SERPINF2 (Serpin family F member 2), Sus scrofa

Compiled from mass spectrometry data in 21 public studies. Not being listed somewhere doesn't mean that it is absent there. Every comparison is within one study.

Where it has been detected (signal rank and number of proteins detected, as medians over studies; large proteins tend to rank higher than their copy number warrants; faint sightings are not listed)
blood plasma [#33 of 1000 (1 study)]
cerebrospinal fluid [#100 of 740 (1 study)]
blood serum [#76 of 320 (1 study)]
ileal contents [#74 of 270 (1 study)]
breast [#310 of 2200 (1 study)]
heart left ventricle [#750 of 3500 (1 study)]
lung upper lobe [#710 of 2900 (1 study)]
lung lower lobe [#910 of 3200 (1 study)]
longissimus dorsi muscle [#1200 of 5100 (1 study)]
lung [#1100 of 4200 (2 studies, 900 to 1300)]
cecum [#1300 of 3500 (1 study)]
vocal fold [#940 of 1600 (1 study)]
liver [#1500 of 3700 (2 studies, 1300 to 1800)]
skeletal muscle [#1400 of 3000 (1 study)]
pancreas [#2300 of 6500 (2 studies, 1500 to 3000)]
lung [#2000 of 4600 (1 study)]
proximal colon [#1800 of 3500 (1 study)]
stomach pylorus [#1700 of 3000 (1 study)]
distal colon [#2100 of 3200 (1 study)]
pituitary gland [#3300 of 6400 (1 study)]
endometrium [#3100 of 5100 (1 study)]

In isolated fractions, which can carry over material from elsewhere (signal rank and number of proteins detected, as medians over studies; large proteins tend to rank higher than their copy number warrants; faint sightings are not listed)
blood plasma, depleted of abundant proteins [#51 of 1100 (1 study)]
breast, decellularized extracellular matrix [#370 of 1300 (1 study)]

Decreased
Duchenne muscular dystrophy model (DMD exon 52 deletion) vs wild type — skeletal muscle (tibialis cranialis) of 3.5-month-old pigs — 3.3× (n=3)